== Mus musculus Adra1b (Alpha-1B adrenergic receptor) [P97717] ==

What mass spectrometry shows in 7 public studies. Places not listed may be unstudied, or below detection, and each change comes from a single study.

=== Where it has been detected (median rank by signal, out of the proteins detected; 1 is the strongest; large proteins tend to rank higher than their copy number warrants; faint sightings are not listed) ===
* cortex [no. 3400 of 6700 (1 study)]
* primary neurons [no. 5400 of 9200 (1 study)]

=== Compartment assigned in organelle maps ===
* plasma membrane [liver]

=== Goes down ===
* liver of mice | advanced NASH (fibrotic) vs normal | 2.1-fold (n=8)
* liver of adult male mice | fast food-mimicking diet vs low-fat diet, both at 22 °C for 24 weeks | 1.6-fold (n=6)

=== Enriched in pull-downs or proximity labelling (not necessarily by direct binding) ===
* biotinylated proteins captured from hippocampal CA1 pyramidal neurons of mice | PSD95 intrabody-TurboID vs control TurboID | quantified only in PSD95-TurboID (n=4)

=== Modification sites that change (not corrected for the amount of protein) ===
* S266 phosphorylation (P97717): ULK1/ULK2 double knockout mouse embryonic fibroblasts | HBSS starvation (1 h) vs fed DMEM, in ULK1-re-expressing cells | 2.3-fold lower (n=5)
* S266 phosphorylation (P97717): liver of mice | long-acting glucagon analogue vs vehicle, chow diet | 1.9-fold lower (n=4)
* S464 phosphorylation (P97717): ULK1/ULK2 double knockout mouse embryonic fibroblasts | HBSS starvation (1 h) vs fed DMEM, in ULK1-re-expressing cells | 1.9-fold lower (n=5)